**Succinylglutamine**

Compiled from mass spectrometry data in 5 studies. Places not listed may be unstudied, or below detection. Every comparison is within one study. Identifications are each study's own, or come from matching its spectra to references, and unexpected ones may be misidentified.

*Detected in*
* urine (Homo sapiens)  2 studies
* skeletal muscle (Bos taurus)  1 study
* cerebrospinal fluid (Homo sapiens)  1 study
* feces (microbial community with Homo sapiens)  1 study